# Arabidopsis thaliana GEM, GLABRA2 expression modulator

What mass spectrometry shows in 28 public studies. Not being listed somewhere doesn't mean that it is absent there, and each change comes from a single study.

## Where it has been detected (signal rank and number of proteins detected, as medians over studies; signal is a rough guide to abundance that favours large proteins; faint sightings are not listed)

- cell suspension culture | no. 1100 of 4800 (1 study)
- cultured cells | no. 1100 of 3100 (2 studies, 970 to 1200)
- mature pollen | no. 1600 of 3700 (1 study)
- leaf epidermis | no. 2000 of 3700 (1 study)
- seedling | no. 2400 of 5000 (12 studies, middle half 2000 to 2800)
- seed | no. 3400 of 7800 (1 study)
- leaf epidermis (Arabidopsis thaliana with Fusarium graminearum) | no. 2400 of 3600 (1 study)
- whole plant | no. 2800 of 4800 (4 studies, 2200 to 3500)
- shoot | no. 2600 of 4100 (2 studies, 2300 to 3000)
- root | no. 4200 of 6600 (5 studies, 2200 to 5300)

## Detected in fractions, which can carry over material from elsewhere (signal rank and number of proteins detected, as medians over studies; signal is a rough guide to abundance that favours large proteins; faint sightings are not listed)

- cultured cells, clathrin-coated vesicles | no. 710 of 3400 (1 study)

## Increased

- Arabidopsis thaliana Col-0 plants; nitrogen starvation vs control with nitrogen: 2.2× (n=4)
- Arabidopsis thaliana plants; nitrogen starvation vs control with nitrogen, in atg5 knockout: 2.5× (n=4)
- Arabidopsis thaliana plants; nitrogen starvation vs control with nitrogen, in atg7 knockout: 2.2× (n=4)
- Arabidopsis thaliana plants; nitrogen starvation vs control with nitrogen, in atg8 nine-gene mutant: 1.8× (n=4)

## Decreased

- whole seedlings of Arabidopsis thaliana Col-0 grown 3 days in the dark; 48 h white light vs 0 h (etiolated): 2.6× (n=3)

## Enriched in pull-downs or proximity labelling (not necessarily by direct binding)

- streptavidin pull-downs from roots of Arabidopsis thaliana seedlings fed biotin; CASP1-TurboID vs plasma membrane TurboID (SYP122): 4.5× (n=3)